**Tc00.1047053510121.20 (Phosphotransferase), Trypanosoma cruzi**

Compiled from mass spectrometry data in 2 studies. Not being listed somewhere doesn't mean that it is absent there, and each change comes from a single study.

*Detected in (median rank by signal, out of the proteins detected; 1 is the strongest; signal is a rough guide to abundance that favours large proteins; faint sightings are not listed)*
- cultured cells  #31 of 1900 (1 study)
- cultured cells  #40 of 1900 (1 study)
- epimastigotes  #180 of 7500 (1 study)
- trypomastigotes  #150 of 3400 (1 study)
- amastigotes  #180 of 4700 (1 study)